## Protein abundance in Arabidopsis thaliana Col-0 seedlings colonized by Actinacidiphila cocklensis (1 to 393 of 2358)

Wild-type Arabidopsis thaliana Col-0 seeds were inoculated with Actinacidiphila cocklensis DSM 42063 (formerly Streptomyces cocklensis), an actinobacterium able to colonize the plant, and grown in vitro for 24 days. Whole seedlings were then harvested and their proteins measured.

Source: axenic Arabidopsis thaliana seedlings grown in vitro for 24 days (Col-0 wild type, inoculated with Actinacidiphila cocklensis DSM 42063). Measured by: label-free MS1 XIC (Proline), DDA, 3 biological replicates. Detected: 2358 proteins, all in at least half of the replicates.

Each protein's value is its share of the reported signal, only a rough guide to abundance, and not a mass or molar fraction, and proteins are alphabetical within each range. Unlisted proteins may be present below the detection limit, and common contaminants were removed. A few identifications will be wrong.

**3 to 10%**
rbcL (Ribulose bisphosphate carboxylase large chain); RBCS-1A (Ribulose bisphosphate carboxylase small subunit 1A, chloroplastic); RBCS-1B (Ribulose bisphosphate carboxylase small subunit 1B, chloroplastic); RBCS-2B (Ribulose bisphosphate carboxylase small subunit 2B, chloroplastic).

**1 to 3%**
atpA (ATP synthase subunit alpha, chloroplastic); atpB (ATP synthase subunit beta, chloroplastic); FBA1 (Fructose-bisphosphate aldolase 1, chloroplastic); FBA2 (Fructose-bisphosphate aldolase 2, chloroplastic); GAPC1 (Glyceraldehyde-3-phosphate dehydrogenase GAPC1, cytosolic); GAPC2 (Glyceraldehyde-3-phosphate dehydrogenase GAPC2, cytosolic); PGK1 (Phosphoglycerate kinase 1, chloroplastic); RCA (Ribulose bisphosphate carboxylase/oxygenase activase, chloroplastic).

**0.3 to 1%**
AAC1 (ADP,ATP carrier protein 1, mitochondrial); At1g07920 (GTP binding Elongation factor Tu family protein); At1g32060 (Phosphoribulokinase, chloroplastic); At1g56190 (Phosphoglycerate kinase 2, chloroplastic); At3g55800 (Sedoheptulose-1,7-bisphosphatase, chloroplastic); At5g08670 (ATP synthase subunit beta-1, mitochondrial); ATPC1 (ATP synthase gamma chain 1, chloroplastic); BCA1 (Beta carbonic anhydrase 1, chloroplastic); BCA2 (Beta carbonic anhydrase 2, chloroplastic); CAT2 (Catalase-2); CAT3 (Catalase-3); CLPC1 (Chaperone protein ClpC1, chloroplastic); CPN60A1 (Chaperonin 60 subunit alpha 1, chloroplastic); CPN60B1 (Chaperonin 60 subunit beta 1, chloroplastic); CPN60B2 (Chaperonin 60 subunit beta 2, chloroplastic); CPN60B3 (Chaperonin 60 subunit beta 3, chloroplastic); CYP20-3 (Peptidyl-prolyl cis-trans isomerase CYP20-3, chloroplastic); FBA8 (Fructose-bisphosphate aldolase 8, cytosolic); GAPA1 (Glyceraldehyde-3-phosphate dehydrogenase GAPA1, chloroplastic); GAPA2 (Glyceraldehyde-3-phosphate dehydrogenase GAPA2, chloroplastic); GAPB (Glyceraldehyde-3-phosphate dehydrogenase GAPB, chloroplastic); GGAT1 (Glutamate--glyoxylate aminotransferase 1); GLO1 (Glycolate oxidase 1); GLO2 (Glycolate oxidase 2); GLU1 (Ferredoxin-dependent glutamate synthase 1, chloroplastic/mitochondrial); LHCB1.3 (Chlorophyll a-b binding protein 1, chloroplastic); LHCB2.2 (Chlorophyll a-b binding protein 2.2, chloroplastic); LHCB2.4 (Chlorophyll a-b binding protein 2.4, chloroplastic).
LHCB4.1 (Chlorophyll a-b binding protein CP29.1, chloroplastic); LHCB5 (Chlorophyll a-b binding protein CP26, chloroplastic); MS1 (5-methyltetrahydropteroyltriglutamate--homocysteine methyltransferase 1); MS2 (5-methyltetrahydropteroyltriglutamate--homocysteine methyltransferase 2); psaD1 (Photosystem I reaction center subunit II-1, chloroplastic); PSAD2 (Photosystem I reaction center subunit II-2, chloroplastic); PSAF (Photosystem I reaction center subunit III, chloroplastic); psbB (Photosystem II CP47 reaction center protein); PSBO1 (Oxygen-evolving enhancer protein 1-1, chloroplastic); PSBO2 (Oxygen-evolving enhancer protein 1-2, chloroplastic); PSBQ1 (Oxygen-evolving enhancer protein 3-1, chloroplastic); PSBS (Photosystem II 22 kDa protein, chloroplastic); SAHH1 (Adenosylhomocysteinase 1); SHM1 (Serine hydroxymethyltransferase 1, mitochondrial); TGG1 (Myrosinase 1); TKL-1 (Transketolase-1, chloroplastic); TUFA (Elongation factor Tu, chloroplastic).

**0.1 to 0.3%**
AAC2 (ADP,ATP carrier protein 2, mitochondrial); AAC3 (ADP,ATP carrier protein 3, mitochondrial); ACT2 (Actin-2); ACT7 (Actin-7); AGT1 (Serine--glyoxylate aminotransferase); APS1 (ATP sulfurylase 1, chloroplastic); APX1 (L-ascorbate peroxidase 1, cytosolic); ASP5 (Aspartate aminotransferase, chloroplastic); At1g53240 (Malate dehydrogenase 1, mitochondrial); At2g07698 (ATPase, F1 complex, alpha subunit protein); At2g33210 (Chaperonin CPN60-like 1, mitochondrial); At2g37660 (Uncharacterized protein At2g37660, chloroplastic); At3g58610 (Ketol-acid reductoisomerase, chloroplastic); At4g32260 (ATPase, F0 complex, subunit B/B', bacterial/chloroplast); At5g06290 (2-Cys peroxiredoxin BAS1-like, chloroplastic); ATPD (ATP synthase subunit delta, chloroplastic); atpF (ATP synthase subunit b, chloroplastic); BAS1 (2-Cys peroxiredoxin BAS1, chloroplastic); BIP1 (Heat shock 70 kDa protein BIP1); BIP2 (Heat shock 70 kDa protein BIP2); CAS (Calcium sensing receptor, chloroplastic); CAT1 (Catalase-1).
CFBP1 (Fructose-1,6-bisphosphatase 1, chloroplastic); CICDH (Cytosolic isocitrate dehydrogenase [NADP]); CLPC2 (Chaperone protein ClpC2, chloroplastic); CP29A (29 kDa ribonucleoprotein, chloroplastic); CP29B (RNA-binding protein CP29B, chloroplastic); CPEFG (Elongation factor G, chloroplastic); CPN20 (20 kDa chaperonin, chloroplastic); CPN60 (Chaperonin CPN60, mitochondrial); CSP41B (Chloroplast stem-loop binding protein of 41 kDa b, chloroplastic); CTIMC (Triosephosphate isomerase, cytosolic); DJ1A (Protein DJ-1 homolog A); EIF4A1 (Eukaryotic initiation factor 4A-1); ENO2 (Bifunctional enolase 2/transcriptional activator); ESM1 (GDSL esterase/lipase ESM1); FBA3 (Fructose-bisphosphate aldolase 3, chloroplastic); FBA4 (Fructose-bisphosphate aldolase 4, cytosolic); FBA5 (Fructose-bisphosphate aldolase 5, cytosolic); FBA6 (Fructose-bisphosphate aldolase 6, cytosolic); FTSH2 (ATP-dependent zinc metalloprotease FTSH 2, chloroplastic); FTSH5 (ATP-dependent zinc metalloprotease FTSH 5, chloroplastic); GDCST (Aminomethyltransferase, mitochondrial); GGAT2 (Glutamate--glyoxylate aminotransferase 2).
GLDP1 (Glycine dehydrogenase (decarboxylating) 1, mitochondrial); GLDP2 (Glycine dehydrogenase (decarboxylating) 2, mitochondrial); GLN2 (Glutamine synthetase, chloroplastic/mitochondrial); GRF1 (14-3-3-like protein GF14 chi); GRF2 (14-3-3-like protein GF14 omega); GRF3 (14-3-3-like protein GF14 psi); GRF4 (14-3-3-like protein GF14 phi); GRF5 (14-3-3-like protein GF14 upsilon); GRF6 (14-3-3-like protein G-BOX factor 14 lambda); GRF8 (14-3-3-like protein G-BOX factor 14 kappa); GSA2 (Glutamate-1-semialdehyde 2,1-aminomutase 2, chloroplastic); GSTF10 (Glutathione S-transferase F10); GSTF2 (Glutathione S-transferase F2); GSTF8 (Glutathione S-transferase F8, chloroplastic); GSTF9 (Glutathione S-transferase F9); HPR (Glycerate dehydrogenase HPR, peroxisomal); HSP70-1 (Heat shock 70 kDa protein 1); HSP70-2 (Heat shock 70 kDa protein 2); HSP70-3 (Heat shock 70 kDa protein 3); HSP70-6 (Heat shock 70 kDa protein 6, chloroplastic); HSP70-7 (Heat shock 70 kDa protein 7, chloroplastic); HSP90-2 (Heat shock protein 90-2).
HSP90-3 (Heat shock protein 90-3); LFNR1 (Ferredoxin--NADP reductase, leaf isozyme 1, chloroplastic); LFNR2 (Ferredoxin--NADP reductase, leaf isozyme 2, chloroplastic); LHCA3 (Photosystem I chlorophyll a/b-binding protein 3-1, chloroplastic); LHCA4 (Chlorophyll a-b binding protein 4, chloroplastic); LHCB4.2 (Chlorophyll a-b binding protein CP29.2, chloroplastic); LOS1 (Elongation factor 2); LTP1 (Non-specific lipid-transfer protein 1); MDAR1 (Monodehydroascorbate reductase 1, peroxisomal); MDH1 (Malate dehydrogenase 1, cytoplasmic); METK4 (S-adenosylmethionine synthase 4); PAP6 (Plastid-lipid-associated protein 6, chloroplastic); petA (Cytochrome f); PGK3 (Phosphoglycerate kinase 3, cytosolic); PMDH2 (Malate dehydrogenase 2, peroxisomal); PPC2 (Phosphoenolpyruvate carboxylase 2); PRXIIE (Peroxiredoxin-2E, chloroplastic); PSAE1 (Photosystem I reaction center subunit IV A, chloroplastic); PSAE2 (Photosystem I reaction center subunit IV B, chloroplastic); PSAN (Photosystem I reaction center subunit N, chloroplastic); psbA (Photosystem II protein D1); psbC (Photosystem II CP43 reaction center protein).
psbD (Photosystem II D2 protein); PSBP1 (Oxygen-evolving enhancer protein 2-1, chloroplastic); PSBQ2 (Oxygen-evolving enhancer protein 3-2, chloroplastic); RPL12A (Large ribosomal subunit protein uL11z); RPL12B (Large ribosomal subunit protein uL11y); RPS1 (Small ribosomal subunit protein bS1c); RPS5A (Small ribosomal subunit protein uS7z); RPS5B (Small ribosomal subunit protein uS7y); RPSaA (Small ribosomal subunit protein uS2z); SAHH2 (Adenosylhomocysteinase 2); SHM2 (Serine hydroxymethyltransferase 2, mitochondrial); TGG2 (Myrosinase 2); TIF4A-2 (Eukaryotic initiation factor 4A-2); TIF4A-3 (Eukaryotic initiation factor 4A-3); TIM (Triosephosphate isomerase, chloroplastic); VHA-A (V-type proton ATPase catalytic subunit A); VHA-B3 (V-type proton ATPase subunit B3).

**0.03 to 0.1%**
AAE3 (Oxalate--CoA ligase); ACO1 (Aconitate hydratase 1); ACO2 (1-aminocyclopropane-1-carboxylate oxidase 2); ACT11 (Actin-11); ADG2 (Glucose-1-phosphate adenylyltransferase large subunit 1, chloroplastic); ADH2 (Alcohol dehydrogenase class-3); ADK1 (Adenosine kinase 1); ADK2 (Adenosine kinase 2); ALDH11A3 (NADP-dependent glyceraldehyde-3-phosphate dehydrogenase); ALDH2B4 (Aldehyde dehydrogenase family 2 member B4, mitochondrial); ANN1 (Annexin D1); AOR (NADPH-dependent alkenal/one oxidoreductase, chloroplastic); ARP1 (Large ribosomal subunit protein uL3z); ASP3 (Aspartate aminotransferase 3, chloroplastic); At1g03680 (Thioredoxin M1, chloroplastic); At1g04820 (tubulin alpha-4 chain); At1g09640 (Probable elongation factor 1-gamma 1); At1g23190 (Probable phosphoglucomutase, cytoplasmic 1); At1g33590 (Leucine-rich repeat (LRR) family protein); At1g54780 (UPF0603 protein At1g54780, chloroplastic); At1g57720 (Probable elongation factor 1-gamma 2); At1g70730 (Probable phosphoglucomutase, cytoplasmic 2); At1g78830 (EP1-like glycoprotein 2); At2g10940 (Bifunctional inhibitor/lipid-transfer protein/seed storage 2S albumin superfamily protein); At2g20420 (Succinate--CoA ligase [ADP-forming] subunit beta, mitochondrial); At2g28720 (Histone H2B.3).
At3g15020 (Malate dehydrogenase 2, mitochondrial); At3g15360 (Thioredoxin M4, chloroplastic); At3g47520 (Malate dehydrogenase, chloroplastic); At3g54400 (Eukaryotic aspartyl protease family protein); At4g01870 (tolB protein-related); At4g23670 (Polyketide cyclase/dehydrase and lipid transport superfamily protein); At5g02240 (Uncharacterized protein At5g02240); At5g28840 (GDP-mannose 3,5-epimerase); At5g58330 (Malate dehydrogenase [NADP], chloroplastic); atpE (ATP synthase epsilon chain, chloroplastic); atpI (ATP synthase subunit a, chloroplastic); AVP1 (Pyrophosphate-energized vacuolar membrane proton pump 1); BGLU21 (Beta-glucosidase 21); BGLU23 (Beta-glucosidase 23); BXL1 (Beta-D-xylosidase 1); BXL4 (Beta-D-xylosidase 4); CARB (Carbamoyl phosphate synthase arginine-specific large chain, chloroplastic); CBBY (CBBY-like protein); CDC48A (Cell division control protein 48 homolog A); CDSP32 (Thioredoxin-like protein CDSP32, chloroplastic); CHLI1 (Magnesium-chelatase subunit ChlI-1, chloroplastic); CHLI2 (Magnesium-chelatase subunit ChlI-2, chloroplastic); CHLP (Geranylgeranyl diphosphate reductase, chloroplastic); CP31A (31 kDa ribonucleoprotein, chloroplastic); CSP41A (Chloroplast stem-loop binding protein of 41 kDa a, chloroplastic); CYFBP (Fructose-1,6-bisphosphatase, cytosolic).
CYP18-4 (Peptidyl-prolyl cis-trans isomerase CYP18-4); CYP19-1 (Peptidyl-prolyl cis-trans isomerase CYP19-1); CYSC1 (Bifunctional L-3-cyanoalanine synthase/cysteine synthase C1, mitochondrial); dnaK (Chaperone protein DnaK) from Actinacidiphila cocklensis; FDH1 (Formate dehydrogenase, chloroplastic/mitochondrial); FTSH1 (ATP-dependent zinc metalloprotease FTSH 1, chloroplastic); FTSH8 (ATP-dependent zinc metalloprotease FTSH 8, chloroplastic); GDH1 (Glutamate dehydrogenase 1); GDH2 (Glutamate dehydrogenase 2); GER3 (Germin-like protein subfamily 3 member 3); GLN1-2 (Glutamine synthetase cytosolic isozyme 1-2); GLX1 (Lactoylglutathione lyase GLX1); GLYK (D-glycerate 3-kinase, chloroplastic); GPX1 (Phospholipid hydroperoxide glutathione peroxidase 1, chloroplastic); GPX6 (Probable phospholipid hydroperoxide glutathione peroxidase 6, mitochondrial); GRF9 (14-3-3-like protein GF14 mu); GSA1 (Glutamate-1-semialdehyde 2,1-aminomutase 1, chloroplastic); GSTU19 (Glutathione S-transferase U19); HCF136 (Photosystem II stability/assembly factor HCF136, chloroplastic); HEMB1 (Delta-aminolevulinic acid dehydratase 1, chloroplastic); HEMC (Porphobilinogen deaminase, chloroplastic); HSP70-14 (Heat shock 70 kDa protein 14); HSP70-15 (Heat shock 70 kDa protein 15); HSP90-5 (Heat shock protein 90-5, chloroplastic); ICDH (Peroxisomal isocitrate dehydrogenase [NADP]); LAP1 (Leucine aminopeptidase 1).
LAP2 (Leucine aminopeptidase 2, chloroplastic); LHCA2 (Photosystem I chlorophyll a/b-binding protein 2, chloroplastic); LHCB3 (Chlorophyll a-b binding protein 3, chloroplastic); LOX2 (Lipoxygenase 2, chloroplastic); LPD1 (Dihydrolipoyl dehydrogenase 1, mitochondrial); LPD2 (Dihydrolipoyl dehydrogenase 2, mitochondrial); MDAR2 (Monodehydroascorbate reductase 2); MDAR5 (Monodehydroascorbate reductase, chloroplastic/mitochondrial); METK3 (S-adenosylmethionine synthase 3); MPA1 (Puromycin-sensitive aminopeptidase); MTHFR1 (Methylenetetrahydrofolate reductase (NADH) 1); NADP-ME2 (NADP-dependent malic enzyme 2); NDK1 (Nucleoside diphosphate kinase 1); NIR1 (Ferredoxin--nitrite reductase, chloroplastic); NIT1 (Nitrilase 1); OASA1 (Cysteine synthase 1); OASB (Cysteine synthase, chloroplastic/chromoplastic); OPR1 (12-oxophytodienoate reductase 1); PAE7 (Pectin acetylesterase 7); PAP1 (Probable plastid-lipid-associated protein 1, chloroplastic); PAP2 (Probable plastid-lipid-associated protein 2, chloroplastic); PATL1 (Patellin-1); PBP1 (PYK10-binding protein 1); PCAP1 (Plasma membrane-associated cation-binding protein 1); PDH2 (Pyruvate dehydrogenase E1 component subunit beta-1, mitochondrial); PDIL1-1 (Protein disulfide isomerase-like 1-1).
PDX11 (Pyridoxal 5'-phosphate synthase subunit PDX1.1); PDX13 (Pyridoxal 5'-phosphate synthase subunit PDX1.3); petB (Cytochrome b6); petC (Cytochrome b6-f complex iron-sulfur subunit, chloroplastic); PETs (Polyprotein of EF-Ts, chloroplastic); PGD1 (6-phosphogluconate dehydrogenase, decarboxylating 1, chloroplastic); PGD2 (6-phosphogluconate dehydrogenase, decarboxylating 2); PGD3 (6-phosphogluconate dehydrogenase, decarboxylating 3, chloroplastic); PGDH1 (D-3-phosphoglycerate dehydrogenase 1, chloroplastic); PGM1 (2,3-bisphosphoglycerate-independent phosphoglycerate mutase 1); PGMP (Phosphoglucomutase, chloroplastic); PLDALPHA1 (Phospholipase D alpha 1); PME3 (Pectinesterase/pectinesterase inhibitor 3); PPA6 (Soluble inorganic pyrophosphatase 6, chloroplastic); PPC1 (Phosphoenolpyruvate carboxylase 1); PPC3 (Phosphoenolpyruvate carboxylase 3); PREP1 (Presequence protease 1, chloroplastic/mitochondrial); PRXQ (Peroxiredoxin Q, chloroplastic); psaA (Photosystem I P700 chlorophyll a apoprotein A1); psaB (Photosystem I P700 chlorophyll a apoprotein A2); PSAG (Photosystem I reaction center subunit V, chloroplastic); PSAK (Photosystem I reaction center subunit psaK, chloroplastic); PSAL (Photosystem I reaction center subunit XI, chloroplastic); PSRP2 (Small ribosomal subunit protein cS22); PTAC16 (Protein PLASTID TRANSCRIPTIONALLY ACTIVE 16, chloroplastic); RACK1A (Small ribosomal subunit protein RACK1z).
RAN1 (GTP-binding nuclear protein Ran-1); RBG7 (Glycine-rich RNA-binding protein 7); RBG8 (Glycine-rich RNA-binding protein 8); RD21A (Cysteine proteinase RD21A); RH3 (DEAD-box ATP-dependent RNA helicase 3, chloroplastic); RPI3 (Probable ribose-5-phosphate isomerase 3, chloroplastic); RPL1 (Large ribosomal subunit protein uL1c); RPL10 (Large ribosomal subunit protein uL10c); RPL10A (Large ribosomal subunit protein uL16z); RPL10C (Large ribosomal subunit protein uL16x); RPL11 (Large ribosomal subunit protein uL11c); RPL11A (Large ribosomal subunit protein uL5z); RPL14A (Large ribosomal subunit protein eL14z); RPL14B (Large ribosomal subunit protein eL14y); RPL17A (Large ribosomal subunit protein uL22z); RPL17B (Large ribosomal subunit protein uL22y); RPL18AB (Large ribosomal subunit protein eL20y); RPL18B (Large ribosomal subunit protein eL18y); RPL18C (Large ribosomal subunit protein eL18x); rpl2-A (Large ribosomal subunit protein uL2cz/uL2cy); RPL21A (Large ribosomal subunit protein eL21z/eL21y); RPL22B (Large ribosomal subunit protein eL22z); RPL23A (Large ribosomal subunit protein uL14x/uL14z/uL14y); RPL23AA (Large ribosomal subunit protein uL23z); RPL32A (Large ribosomal subunit protein eL32z); RPL35A (Large ribosomal subunit protein uL29z).
RPL35B (Large ribosomal subunit protein uL29y); RPL35D (Large ribosomal subunit protein uL29w); RPL3A (Large ribosomal subunit protein uL3c); RPL4 (Large ribosomal subunit protein uL4c); RPL4A (Large ribosomal subunit protein uL4z); RPL4D (Large ribosomal subunit protein uL4y); RPL5 (Large ribosomal subunit protein uL5c); RPL5A (Large ribosomal subunit protein uL18z); RPL5B (Large ribosomal subunit protein uL18y); RPL6 (Large ribosomal subunit protein uL6c); RPL6A (Large ribosomal subunit protein eL6z); RPL6C (Large ribosomal subunit protein eL6x); RPL7AA (Large ribosomal subunit protein eL8z); RPL7AB (Large ribosomal subunit protein eL8y); RPL7B (Large ribosomal subunit protein uL30y); RPL7C (Large ribosomal subunit protein uL30x); RPL8A (Large ribosomal subunit protein uL2z); RPL8C (Large ribosomal subunit protein uL2x); RPL9 (Large ribosomal subunit protein bL9c); RPL9B (Large ribosomal subunit protein uL6z/uL6y); RPP0B (Large ribosomal subunit protein uL10y); RPP0C (Large ribosomal subunit protein uL10x); RPS13A (Small ribosomal subunit protein uS15z); RPS13B (Small ribosomal subunit protein uS15y); RPS14A (Small ribosomal subunit protein uS11z); RPS14B (Small ribosomal subunit protein uS11y).
RPS14C (Small ribosomal subunit protein uS11x); RPS15AA (Small ribosomal subunit protein uS8z/uS8w); RPS16A (Small ribosomal subunit protein uS9z); RPS16C (Small ribosomal subunit protein uS9x); rps2 (Small ribosomal subunit protein uS2c); RPS20A (Small ribosomal subunit protein uS10z/uS10x); RPS27AB (Ubiquitin-ribosomal protein eS31y fusion protein); RPS2A (Small ribosomal subunit protein uS5z); RPS2C (Small ribosomal subunit protein uS5x); rps3 (Small ribosomal subunit protein uS3c); RPS3A (Small ribosomal subunit protein uS3z); RPS3AA (Small ribosomal subunit protein eS1z); RPS3AB (Small ribosomal subunit protein eS1y); RPS3B (Small ribosomal subunit protein uS3y); RPS3C (Small ribosomal subunit protein uS3x); RPS4A (Small ribosomal subunit protein eS4z); RPS4D (Small ribosomal subunit protein eS4x); rps5 (Small ribosomal subunit protein uS5c); RPS6A (Small ribosomal subunit protein eS6z); RPS6B (Small ribosomal subunit protein eS6y); rps7-A (Small ribosomal subunit protein uS7cz/uS7cy); RPS8A (Small ribosomal subunit protein eS8z); RRF (Ribosome-recycling factor, chloroplastic); RUB1 (Ubiquitin-NEDD8-like protein RUB1); SAM1 (S-adenosylmethionine synthase 1); SAM2 (S-adenosylmethionine synthase 2).
SHM4 (Serine hydroxymethyltransferase 4); SIR (Assimilatory sulfite reductase (ferredoxin), chloroplastic); STR4 (Rhodanese-like domain-containing protein 4, chloroplastic); TCTP1 (Translationally-controlled tumor protein 1); THF1 (Protein THYLAKOID FORMATION 1, chloroplastic); THI1 (Thiamine thiazole synthase, chloroplastic); TIG (Trigger factor-like protein TIG, Chloroplastic); TL17 (Thylakoid lumenal 17.4 kDa protein, chloroplastic); TL29 (Thylakoid lumenal 29 kDa protein, chloroplastic); TPP2 (Tripeptidyl-peptidase 2); TPT (Triose phosphate/phosphate translocator TPT, chloroplastic); TRX3 (Thioredoxin H3); TUBA6 (Tubulin alpha-6 chain); TUBB4 (Tubulin beta-4 chain); TUBB5 (Tubulin beta-5 chain); TUBB6 (Tubulin beta-6 chain); TUBB7 (Tubulin beta-7 chain); TUBB8 (Tubulin beta-8 chain); TUBB9 (Tubulin beta-9 chain); UGP1 (UTP--glucose-1-phosphate uridylyltransferase 1); UGP2 (UTP--glucose-1-phosphate uridylyltransferase 2); VHA-B2 (V-type proton ATPase subunit B2); VHA-E1 (V-type proton ATPase subunit E1).

Rubisco, Calvin cycle enzymes and light-harvesting proteins dominate the top of the list. Myrosinase 1 (TGG1), the glucosinolate-hydrolysing enzyme typical of Brassicaceae, also appears among the most abundant proteins.